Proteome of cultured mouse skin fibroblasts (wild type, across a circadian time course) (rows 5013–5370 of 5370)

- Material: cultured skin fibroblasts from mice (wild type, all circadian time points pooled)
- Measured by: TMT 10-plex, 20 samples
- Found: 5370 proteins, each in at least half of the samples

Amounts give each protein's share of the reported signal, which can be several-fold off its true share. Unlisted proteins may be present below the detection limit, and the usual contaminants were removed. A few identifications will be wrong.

gene	name	abundance (ppm)
Glmn	Glomulin	5.3
Cdc42bpg	Serine/threonine-protein kinase MRCK gamma	5.3
Ap4b1	AP-4 complex subunit beta-1	5.3
Card19	Caspase recruitment domain-containing protein 19	5.3
Cdk13	Cyclin-dependent kinase 13	5.2
Crlf1	Cytokine receptor-like factor 1	5.2
Lpl	Lipoprotein lipase	5.2
Recql	ATP-dependent DNA helicase Q1	5.2
Rpp25l	Ribonuclease P protein subunit p25-like protein	5.2
Suds3	Sin3 histone deacetylase corepressor complex component SDS3	5.2
Ankh	Mineralization regulator ANKH	5.2
Arid2	AT-rich interactive domain-containing protein 2	5.2
Tstd3	Thiosulfate sulfurtransferase/rhodanese-like domain-containing protein 3	5.2
Mast4/Mast2	Microtubule-associated serine/threonine-protein kinase 4	5.1
Tada3	Transcriptional adapter 3	5.1
Fbxw8	F-box/WD repeat-containing protein 8	5.1
Fbxw11/Btrc	F-box/WD repeat-containing protein 11	5.1
Ripk2	Receptor-interacting serine/threonine-protein kinase 2	5.1
B4galt1	Beta-1,4-galactosyltransferase 1	5.1
Habp4	Intracellular hyaluronan-binding protein 4	5.1
Abhd17b	Alpha/beta hydrolase domain-containing protein 17B	5.1
Rpp25	Ribonuclease P protein subunit p25	5.1
Lman2l	VIP36-like protein	5.1
Pcid2	PCI domain-containing protein 2	5
Ttf2	Transcription termination factor 2	5
Oaf	Out at first protein homolog	5
Aar2	Protein AAR2 homolog	5
Nckipsd	NCK-interacting protein with SH3 domain	5
Aagab	Alpha- and gamma-adaptin-binding protein p34	5
Wtap	Pre-mRNA-splicing regulator WTAP	4.9
Eif4enif1	Eukaryotic translation initiation factor 4E transporter	4.9
Chst12	Carbohydrate sulfotransferase 12	4.9
Usp48	Ubiquitin carboxyl-terminal hydrolase 48	4.9
Abcb6	ATP-binding cassette sub-family B member 6	4.9
Polr1a	DNA-directed RNA polymerase I subunit RPA1	4.9
Psmg4	Proteasome assembly chaperone 4	4.9
Ak5	Adenylate kinase isoenzyme 5	4.9
Lyst	Lysosomal-trafficking regulator	4.9
Morc3	MORC family CW-type zinc finger protein 3	4.8
Rgl2	Ral guanine nucleotide dissociation stimulator-like 2	4.8
Hpf1	Histone PARylation factor 1	4.8
Lmbrd2	G-protein coupled receptor-associated protein LMBRD2	4.8
Sp110	Sp110 nuclear body protein	4.8
Sharpin	Sharpin	4.8
Lig1	DNA ligase 1	4.8
Cep55	Centrosomal protein of 55 kDa	4.8
Ogfod1	Prolyl 3-hydroxylase OGFOD1	4.8
Atl1	Atlastin-1	4.8
Tprkb	EKC/KEOPS complex subunit Tprkb	4.8
Polr1f	DNA-directed RNA polymerase I subunit RPA43	4.8
Cd38	ADP-ribosyl cyclase/cyclic ADP-ribose hydrolase 1	4.7
Plxna2	Plexin-A2	4.7
Lum	Lumican	4.7
Crabp1	Cellular retinoic acid-binding protein 1	4.7
Tmem245	Transmembrane protein 245	4.7
Ap1g2	AP-1 complex subunit gamma-like 2	4.7
Ankrd13a	Ankyrin repeat domain-containing protein 13A	4.7
Tmem63a	Mechanosensitive cation channel TMEM63A	4.7
Ogn	Mimecan	4.6
Gtf3c3	General transcription factor IIIC, polypeptide 3	4.6
Ipo13	Importin-13	4.6
Dnajb12	DnaJ homolog subfamily B member 12	4.6
Mapk8	Mitogen-activated protein kinase 8	4.6
Vti1a	Vesicle transport through interaction with t-SNAREs homolog 1A	4.6
Ciao3	Cytosolic iron-sulfur assembly component 3	4.6
Tmem263	Transmembrane protein 263	4.6
Mtnd5	NADH-ubiquinone oxidoreductase chain 5	4.5
Abl1	Tyrosine-protein kinase ABL1	4.5
Tbc1d22a	TBC1 domain family member 22A	4.5
Pigu	GPI-anchor transamidase component PIGU	4.5
A430005L14Rik	UPF0688 protein C1orf174 homolog	4.5
Pcbp4	Poly(rC)-binding protein 4	4.5
Yeats4	YEATS domain-containing protein 4	4.5
Vangl1	Vang-like protein 1	4.5
Acad10	Acyl-CoA dehydrogenase family member 10	4.5
Dipk1a	Divergent protein kinase domain 1A	4.4
Slc30a5	Proton-coupled zinc antiporter SLC30A5	4.4
Pias1	E3 SUMO-protein ligase PIAS1	4.4
Ccnk	Cyclin-K	4.4
Nol7	U3 small nucleolar RNA-associated protein NOL7	4.4
Gtpbp4	GTP-binding protein 4	4.4
Lrrc8c	Volume-regulated anion channel subunit LRRC8C	4.4
Arl5a	ADP-ribosylation factor-like protein 5A	4.4
Rhot2	Mitochondrial Rho GTPase 2	4.4
Rbsn	Rabenosyn-5	4.4
Fgd1	FYVE, RhoGEF and PH domain-containing protein 1	4.4
Plekhg5	Pleckstrin homology domain-containing family G member 5	4.4
Mapk7	Mitogen-activated protein kinase 7	4.4
Ift88	Intraflagellar transport protein 88 homolog	4.4
Pld1	Phospholipase D1	4.3
Uevld	Ubiquitin-conjugating enzyme E2 variant 3	4.3
Mrpl48	Large ribosomal subunit protein mL48	4.3
Kbtbd2	Kelch repeat and BTB domain-containing protein 2	4.3
Fcsk	L-fucose kinase	4.3
Hscb	Iron-sulfur cluster co-chaperone protein HscB	4.3
Mrpl22	Large ribosomal subunit protein uL22m	4.3
Tmppe	Protein Tmppe	4.3
Znf148	Zinc finger protein 148	4.3
Wdr59	GATOR2 complex protein WDR59	4.3
Mdc1	Mediator of DNA damage checkpoint protein 1	4.3
Mbd2	Methyl-CpG-binding domain protein 2	4.3
Tpst1	Protein-tyrosine sulfotransferase 1	4.3
Hook2	Protein Hook homolog 2	4.3
Lyplal1	Lysophospholipase-like protein 1	4.2
Lmo4	LIM domain transcription factor LMO4	4.2
Tmem11	Transmembrane protein 11, mitochondrial	4.2
Mrfap1	MORF4 family-associated protein 1	4.2
Ifi205b	Interferon-activable protein 205-B	4.2
Oxnad1	Oxidoreductase NAD-binding domain-containing protein 1	4.2
Aars2	Alanine--tRNA ligase, mitochondrial	4.2
Tnrc6a	Trinucleotide repeat-containing gene 6A protein	4.2
Stk38l	Serine/threonine-protein kinase 38-like	4.2
Hif1an	Hypoxia-inducible factor 1-alpha inhibitor	4.2
Mff	Mitochondrial fission factor	4.1
Trmt1	tRNA (guanine(26)-N(2))-dimethyltransferase	4.1
Sav1	Protein salvador homolog 1	4.1
Glrx2	Glutaredoxin-2, mitochondrial	4.1
Micall2	MICAL-like protein 2	4.1
Nop2	28S rRNA (cytosine-C(5))-methyltransferase	4.1
Mark2	Serine/threonine-protein kinase MARK2	4.1
Ccdc186	Coiled-coil domain-containing protein 186	4.1
Apol9a	Apol9a protein	4.1
Tmem131	Transmembrane protein 131	4.1
Bloc1s6	Biogenesis of lysosome-related organelles complex 1 subunit 6	4.1
Kidins220	Protein Kidins220	4.1
Pak1	Serine/threonine-protein kinase PAK 1	4.1
Abcd1	ATP-binding cassette sub-family D member 1	4.1
Urb2	Protein Urb2	4.1
Snrpd1	Small nuclear ribonucleoprotein Sm D1	4
Snx15	Sorting nexin-15	4
Gpm6b	Neuronal membrane glycoprotein M6-b	4
Chpf2	MCG16489, isoform CRA_a	4
Svep1	Sushi, von Willebrand factor type A, EGF and pentraxin domain-containing protein 1	4
Kat7	Histone acetyltransferase KAT7	3.9
Ubac2	Ubiquitin-associated domain-containing protein 2	3.9
Smoc2	SPARC-related modular calcium-binding protein 2	3.9
Ica1	Islet cell autoantigen 1	3.9
Ankib1	Ankyrin repeat and IBR domain-containing protein 1	3.9
Gm15800	Protein Gm15800	3.9
Selenoo	Protein adenylyltransferase SelO, mitochondrial	3.9
Flad1	FAD synthase	3.9
Polr3f	DNA-directed RNA polymerase III subunit RPC6	3.9
Dhcr24	Delta(24)-sterol reductase	3.8
Prkrip1	PRKR-interacting protein 1	3.8
Nes	Nestin	3.8
Dbr1	Lariat debranching enzyme	3.8
Rab4a	Ras-related protein Rab-4A	3.8
Lrrk1	Leucine-rich repeat serine/threonine-protein kinase 1	3.8
Timm17a	Mitochondrial import inner membrane translocase subunit Tim17-A	3.8
Kif3a	Kinesin-like protein KIF3A	3.8
Ftsj1	tRNA (cytidine(32)/guanosine(34)-2'-O)-methyltransferase	3.8
Cdan1	Codanin-1	3.7
Igf1r	Insulin-like growth factor 1 receptor	3.7
Zkscan3	Zinc finger protein with KRAB and SCAN domains 3	3.7
Utp4	U3 small nucleolar RNA-associated protein 4 homolog	3.7
Trim33	E3 ubiquitin-protein ligase TRIM33	3.7
Nmd3	60S ribosomal export protein NMD3	3.7
Polb	DNA polymerase beta	3.7
Tango6	Transport and Golgi organization protein 6 homolog	3.7
Reep4	Receptor expression-enhancing protein 4	3.6
B4galt7	Beta-1,4-galactosyltransferase 7	3.6
Prxl2a	Peroxiredoxin-like 2A	3.6
Dync2i2	Cytoplasmic dynein 2 intermediate chain 2	3.6
Riok1	Serine/threonine-protein kinase RIO1	3.6
Gigyf1	GRB10-interacting GYF protein 1	3.6
Selenow	Selenoprotein W	3.6
Kdm4b	Lysine-specific demethylase 4B	3.6
Eya3	Protein phosphatase EYA3	3.5
Hat1	Histone acetyltransferase type B catalytic subunit	3.5
Ell	RNA polymerase II elongation factor ELL	3.5
Oas3	2'-5'-oligoadenylate synthase 3	3.5
Cxxc1	CXXC-type zinc finger protein 1	3.5
Clic5/Clic6	Chloride intracellular channel protein 5	3.4
Cend1	Cell cycle exit and neuronal differentiation protein 1	3.4
Ncapd3	Condensin-2 complex subunit D3	3.4
Senp8	Sentrin-specific protease 8	3.4
Exosc1	Exosome complex component CSL4	3.4
Smg8	Nonsense-mediated mRNA decay factor SMG8	3.4
Helz	Probable helicase with zinc finger domain	3.4
Gxylt2	Glucoside xylosyltransferase 2	3.4
Pik3r2	Phosphatidylinositol 3-kinase regulatory subunit beta	3.4
Arl15	ADP-ribosylation factor-like protein 15	3.4
Ghdc	GH3 domain-containing protein	3.4
Bod1l	Biorientation of chromosomes in cell division protein 1-like 1	3.4
Noc4l	Nucleolar complex protein 4 homolog	3.4
Gxylt1	Glucoside xylosyltransferase 1	3.4
B3galt6	Beta-1,3-galactosyltransferase 6	3.3
Hdac4	Histone deacetylase 4	3.3
Tbx15	T-box transcription factor TBX15	3.3
Med8	Mediator of RNA polymerase II transcription subunit 8	3.3
Rlim	E3 ubiquitin-protein ligase RLIM	3.3
Tatdn1	Deoxyribonuclease TATDN1	3.3
Selenot	Thioredoxin reductase-like selenoprotein T	3.3
Sec61a2	Protein transport protein Sec61 subunit alpha isoform 2	3.3
Dap3	Small ribosomal subunit protein mS29	3.3
Rgma	Repulsive guidance molecule A	3.3
Slc11a2	Natural resistance-associated macrophage protein 2	3.2
Prag1	Inactive tyrosine-protein kinase PRAG1	3.2
Nlgn2	Neuroligin-2	3.2
Anapc16	Anaphase-promoting complex subunit 16	3.2
Rbfa	Putative ribosome-binding factor A, mitochondrial	3.2
Gmnn	Geminin	3.2
Pomp	Proteasome maturation protein	3.2
Dnmt3a	DNA (cytosine-5)-methyltransferase 3A	3.2
Spns1	Protein spinster homolog 1	3.2
Man1c1	alpha-1,2-Mannosidase	3.2
Cpsf4	Cleavage and polyadenylation specificity factor subunit 4	3.1
Lrrc1	Leucine-rich repeat-containing protein 1	3.1
Bud23	18S rRNA (guanine-N(7))-methyltransferase	3.1
Ank2	Ankyrin-2	3.1
Psen1	Presenilin-1	3.1
Slc4a2	Anion exchange protein 2	3.1
Focad	Focadhesin	3.1
Smdt1	Essential MCU regulator, mitochondrial	3.1
Pak3	Serine/threonine-protein kinase PAK 3	3.1
Txndc15	Thioredoxin domain-containing protein 15	3
Trabd	TraB domain-containing protein	3
Rapgef2	Rap guanine nucleotide exchange factor 2	3
Ppat	Amidophosphoribosyltransferase	3
Lrrn4cl	LRRN4 C-terminal-like protein	3
Adprm	Manganese-dependent ADP-ribose/CDP-alcohol diphosphatase	3
Zcchc9	Zinc finger CCHC domain-containing protein 9	3
Ap5z1	AP-5 complex subunit zeta-1	3
Slc30a6	Zinc transporter 6	3
Skt	Sickle tail protein	3
Il3ra	Interleukin-3 receptor subunit alpha	3
Tmem115	Transmembrane protein 115	2.9
Exosc3	Exosome complex component RRP40	2.9
Scarb1	Scavenger receptor class B member 1	2.9
Rtkn	Rhotekin	2.9
Nemf	Ribosome quality control complex subunit NEMF	2.9
Tnip1	TNFAIP3-interacting protein 1	2.9
Dguok	Deoxyguanosine kinase, mitochondrial	2.9
Dstyk	Dual serine/threonine and tyrosine protein kinase	2.9
Map4k3	Mitogen-activated protein kinase kinase kinase kinase 3	2.9
Htt	Huntingtin	2.9
Taok1	Serine/threonine-protein kinase TAO1	2.9
Ddx10	Probable ATP-dependent RNA helicase DDX10	2.9
Oas2	2'-5'-oligoadenylate synthase 2	2.8
Rrm2	Ribonucleoside-diphosphate reductase subunit M2	2.8
Pold2	DNA polymerase delta subunit 2	2.8
Fam76a	Protein FAM76A	2.8
Lrch4	Leucine-rich repeat and calponin homology domain-containing protein 4	2.8
Herc1	Protein Herc1	2.8
Stard5	StAR-related lipid transfer protein 5	2.8
Uxs1	UDP-glucuronic acid decarboxylase 1	2.8
Slc12a6	Solute carrier family 12 member 6	2.8
Cdk2ap1/Cdk2ap2	Cyclin-dependent kinase 2-associated protein 1	2.8
Haus4	HAUS augmin-like complex subunit 4	2.7
Itprip	Inositol 1,4,5-trisphosphate receptor-interacting protein	2.7
Dock6	Dedicator of cytokinesis protein 6	2.7
Ifi44	Interferon-induced protein 44	2.7
Dysf	Dysferlin	2.7
Gstt3	Glutathione S-transferase theta-3	2.7
Plaur	Urokinase plasminogen activator surface receptor	2.7
Ephx2	Bifunctional epoxide hydrolase 2	2.6
Wars2	Tryptophan--tRNA ligase, mitochondrial	2.6
Mpv17	Mitochondrial inner membrane protein Mpv17	2.6
Rab43	Ras-related protein Rab-43	2.6
Itgbl1	Integrin beta-like protein 1	2.6
Nsmce2	E3 SUMO-protein ligase NSE2	2.6
Enpp4	Bis(5'-adenosyl)-triphosphatase enpp4	2.5
Stx18	Syntaxin-18	2.5
Txnrd3	Thioredoxin reductase 3	2.5
Khnyn	Protein KHNYN	2.5
Lrrc14	Leucine-rich repeat-containing protein 14	2.4
Guf1	Translation factor Guf1, mitochondrial	2.4
Dnaaf5	Dynein axonemal assembly factor 5	2.4
Nherf2	Na(+)/H(+) exchange regulatory cofactor NHE-RF2	2.4
Gtpbp3	5-taurinomethyluridine-[tRNA] synthase subunit GTPB3, mitochondrial	2.4
Tmem168	Transmembrane protein 168	2.3
Scai	Protein SCAI	2.3
Sirpa	Tyrosine-protein phosphatase non-receptor type substrate 1	2.3
Itm2c	Integral membrane protein 2C	2.3
Steap2	Metalloreductase STEAP2	2.3
Slc12a7	Solute carrier family 12 member 7	2.3
Cyria	CYFIP-related Rac1 interactor A	2.2
Gpam	Glycerol-3-phosphate acyltransferase 1, mitochondrial	2.2
Pomt1	Protein O-mannosyl-transferase 1	2.2
Sik2	Serine/threonine-protein kinase SIK2	2.1
Kctd10	BTB/POZ domain-containing adapter for CUL3-mediated RhoA degradation protein 3	2.1
Itfg1	T-cell immunomodulatory protein	2.1
Ring1	E3 ubiquitin-protein ligase RING1	2.1
Slc38a2	Sodium-coupled neutral amino acid symporter 2	2
Tlr3	Toll-like receptor 3	2
Haus7	HAUS augmin-like complex subunit 7	1.9
Asap2	Arf-GAP with SH3 domain, ANK repeat and PH domain-containing protein 2	1.9
Phka1	Phosphorylase b kinase regulatory subunit alpha, skeletal muscle isoform	1.9
Gbe1	1,4-alpha-glucan-branching enzyme	1.9
Rfc1	Replication factor C subunit 1	1.8
Pole4	DNA polymerase epsilon subunit 4	1.8
Wdr35	WD repeat-containing protein 35	1.8
Q3UUX7	Uncharacterized protein C4orf46 homolog	1.8
Foxk2	Forkhead box protein K2	1.8
Atg16l1	Autophagy-related protein 16-1	1.8
Txnl4a	Thioredoxin-like protein 4A	1.7
Zrsr2/Zrsr2-ps1	U2 small nuclear ribonucleoprotein auxiliary factor 35 kDa subunit-related protein 2	1.7
Lysmd2	LysM and putative peptidoglycan-binding domain-containing protein 2	1.7
Aldh5a1	Succinate-semialdehyde dehydrogenase, mitochondrial	1.7
Arhgef18	Rho guanine nucleotide exchange factor 18	1.7
Tfdp1	Transcription factor Dp-1	1.7
Mlf2	Myeloid leukemia factor 2	1.7
Atm	Serine-protein kinase ATM	1.7
Aspn	Asporin	1.6
Cxx1b	CAAX box 1 homolog A (Human)	1.6
Efnb2	Ephrin-B2	1.6
Ammecr1l/Ammecr1	AMMECR1-like protein	1.6
Scap	Sterol regulatory element-binding protein cleavage-activating protein	1.6
Tasor	Protein TASOR	1.6
Ep400	E1A-binding protein p400	1.6
Tmem41b	Transmembrane protein 41B	1.6
Atrnl1	Attractin-like protein 1	1.6
Ctdspl2	CTD small phosphatase-like protein 2	1.5
Cdh3	Cadherin-3	1.5
Trmt10a	tRNA methyltransferase 10 homolog A	1.5
Echdc3	Enoyl-CoA hydratase domain-containing protein 3, mitochondrial	1.5
Cdk6	Cyclin-dependent kinase 6	1.5
Taf5l	TAF5-like RNA polymerase II p300/CBP-associated factor-associated factor 65 kDa subunit 5L	1.4
Ppp2r5b	Serine/threonine-protein phosphatase 2A 56 kDa regulatory subunit beta isoform	1.4
Pla2g12a	Group XIIA secretory phospholipase A2	1.4
Dazap2	DAZ-associated protein 2	1.4
Smtn	Smoothelin	1.4
Mcl1	Induced myeloid leukemia cell differentiation protein Mcl-1 homolog	1.3
Ttpal	Alpha-tocopherol transfer protein-like	1.3
Zfyve21	Zinc finger FYVE domain-containing protein 21	1.3
Brd8	Bromodomain-containing protein 8	1.2
Bcar1	Breast cancer anti-estrogen resistance protein 1	1.2
Scd1/Scd2/Scd3/…	Acyl-CoA desaturase 1	1.2
Gpsm3	G-protein-signaling modulator 3	1.2
Kntc1	Kinetochore-associated protein 1	1.2
Them6	Protein THEM6	1.1
Ercc2	General transcription and DNA repair factor IIH helicase subunit XPD	1.1
Sfxn5	Sideroflexin-5	1.1
Dop1a	Protein DOP1A	1.1
Pdrg1	p53 and DNA damage-regulated protein 1	1.1
Tbc1d25	TBC1 domain family member 25	1.1
Olfml2b	Olfactomedin-like protein 2B	1.1
Acsl1	Long-chain-fatty-acid--CoA ligase 1	1.1
Pdf	Peptide deformylase, mitochondrial	1
Khdc4	KH homology domain-containing protein 4	1
Zgpat	Zinc finger CCCH-type with G patch domain-containing protein	1
Aqp1	Aquaporin-1	0.98
Ess2	Splicing factor ESS-2 homolog	0.97
Zdhhc6	Palmitoyltransferase ZDHHC6	0.96
Pnp2	Purine nucleoside phosphorylase	0.89
Cabin1	Calcineurin binding protein 1, isoform CRA_a	0.88
Sh3bp5l	SH3 domain-binding protein 5-like	0.79
Slc26a2	Sulfate transporter	0.78
Rnf40	E3 ubiquitin-protein ligase BRE1B	0.76
Sigmar1	Sigma non-opioid intracellular receptor 1	0.7
Pja2	E3 ubiquitin-protein ligase Praja-2	0.69
Ssc5d	Soluble scavenger receptor cysteine-rich domain-containing protein SSC5D	0.66
Nr2c2ap	Nuclear receptor 2C2-associated protein	0.63
Stk25	Serine/threonine-protein kinase 25	0.61
Pmf1	Polyamine-modulated factor 1	0.56
Haus1	HAUS augmin-like complex subunit 1	0.51
Xpo6	Exportin-6	0.41
Dip2a	Disco-interacting protein 2 homolog A	0.29